**Ribose-phosphate pyrophosphokinase 5 (PRS5), Saccharomyces cerevisiae**

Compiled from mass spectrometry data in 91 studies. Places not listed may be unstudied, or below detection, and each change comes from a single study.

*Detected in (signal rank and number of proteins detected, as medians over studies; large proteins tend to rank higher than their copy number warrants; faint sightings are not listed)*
- cultured cells  no. 730 of 3000 (83 studies, middle half 590 to 960)
- meiotic cells  no. 840 of 2600 (1 study)
- colonies  no. 1000 of 2500 (1 study)

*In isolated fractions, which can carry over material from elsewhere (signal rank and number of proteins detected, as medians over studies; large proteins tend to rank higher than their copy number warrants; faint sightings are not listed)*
- cultured cells, soluble fraction  no. 490 of 2700 (2 studies, 460 to 520)
- cultured cells, cytosol  no. 540 of 2600 (1 study)
- cultured cells, insoluble fraction  no. 690 of 3000 (2 studies, 640 to 740)
- cultured cells, ER membranes, Rtn1 immunoisolation  no. 640 of 2300 (1 study)
- cultured cells, carbonate-washed membranes  no. 790 of 2900 (1 study)
- cultured cells, 24,000 g pellet  no. 870 of 3400 (1 study)
- cultured cells, 78,000 g pellet  no. 800 of 2800 (1 study)
- cultured cells, crude membranes  no. 900 of 3500 (1 study)

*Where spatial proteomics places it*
- cytosol  yeast cells

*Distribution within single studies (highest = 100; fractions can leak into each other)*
- fractions of cultured cells: whole 100, carbonate-washed membranes 50, crude membranes 42, ER membranes, Rtn1 immunoisolation 39
- fractions of cultured cells: 100 kDa filter retentate 100, 50 kDa filter retentate 41, 30 kDa filter retentate 28
- fractions of cultured cells: cytosol 100, 24,000 g pellet 53, 78,000 g pellet 47, 12,000 g pellet 44, down to 6,000 g pellet 33

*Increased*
- Saccharomyces cerevisiae chemostat cultures at dilution rate 0.2 per hour | nitrogen limitation (C/N 50) vs carbon limitation | 1.6x (n=2)
- Saccharomyces cerevisiae chemostat cultures at dilution rate 0.2 per hour | nitrogen limitation (C/N 115) vs carbon limitation | 1.8x (n=2)
- Saccharomyces cerevisiae cells | 42 °C for 60 min vs 25 °C, Hsf1-depleted Msn2/4-deleted cells | 1.5x (n=3)
- Saccharomyces cerevisiae cells | Hsf1 depletion with Msn2/Msn4 deletion vs wild type, at 37 °C for 60 min | 1.9x (n=3)
- Saccharomyces cerevisiae anchor-away strain cells | 42 °C for 30 min vs 25 °C, Hsf1-depleted Msn2/4-deleted cells | 1.6x (n=3)
- clarified lysate of Saccharomyces cerevisiae BY4742 cells from log-phase culture | desiccated and rehydrated soluble fraction vs total lysate | 1.5x (n=3)

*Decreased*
- sucrose gradient fractions of formaldehyde-crosslinked cytoplasmic extracts from Saccharomyces cerevisiae BY4741 cells | 10 mM 3-AT (15 min) vs untreated, monosome fraction | 4.3x (n=4)

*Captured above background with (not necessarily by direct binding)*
- anti-FLAG pull-downs from lysed mitochondria of Saccharomyces cerevisiae | Phb2-FLAG pull-down vs untagged wild-type control, LDS elution | quantified only in Phb2-FLAG (n=3)

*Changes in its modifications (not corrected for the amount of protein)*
- S123 phosphorylation (Q12265): Saccharomyces cerevisiae cells grown in synthetic dextrose complete medium | rapamycin for 1 h vs untreated, in npr1 deletion cells | 2.3x higher (n=3)
- S123 phosphorylation (Q12265): Saccharomyces cerevisiae wild-type cells grown in synthetic dextrose complete medium | nitrogen starvation vs exponential growth, wild type | 1.8x higher (n=6)
- S123 and/or T127 phosphorylation (Q12265): Saccharomyces cerevisiae cells grown in SD medium | heat shock vs exponential growth, both untreated | quantified only in heat shock untreated (n=3)
- S130 phosphorylation (Q12265): Saccharomyces cerevisiae wild-type cells grown in synthetic dextrose complete medium | nitrogen starvation vs exponential growth, wild type | 1.9x higher (n=6)
- S149 phosphorylation (Q12265): Saccharomyces cerevisiae cells grown in synthetic dextrose complete medium | rapamycin for 1 h vs untreated, in npr1 deletion cells | 1.8x higher (n=3)
- S183 phosphorylation (Q12265): Saccharomyces cerevisiae wild-type cells grown in synthetic dextrose complete medium | nitrogen starvation vs exponential growth, wild type | 3.8x lower (n=6)
- S183 phosphorylation (Q12265): Saccharomyces cerevisiae BY4741 cells | starvation vs exponential growth | 5.2x higher (n=2)
- S332 phosphorylation (Q12265): Saccharomyces cerevisiae BY4741 cells | starvation vs exponential growth | 1.7x higher (n=2)
- S364 phosphorylation (Q12265): Saccharomyces cerevisiae wild-type cells grown in synthetic dextrose complete medium | nitrogen starvation vs exponential growth, wild type | 2.5x lower (n=6)
- S373 phosphorylation (Q12265): Saccharomyces cerevisiae wild-type cells grown in synthetic dextrose complete medium | nitrogen starvation vs exponential growth, wild type | 2.3x lower (n=6)
- T120 phosphorylation (Q12265): Saccharomyces cerevisiae cells grown in synthetic dextrose complete medium | rapamycin for 1 h vs untreated, in npr1 deletion cells | 3.5x higher (n=3)
- T120 phosphorylation (Q12265): Saccharomyces cerevisiae wild-type cells grown in synthetic dextrose complete medium | nitrogen starvation vs exponential growth, wild type | 2.9x higher (n=6)
- T127 phosphorylation (Q12265): Saccharomyces cerevisiae wild-type cells grown in synthetic dextrose complete medium | nitrogen starvation vs exponential growth, wild type | 3.2x higher (n=6)
- T127 phosphorylation (Q12265): Saccharomyces cerevisiae BY4741 cells | starvation vs exponential growth | 5.1x higher (n=2)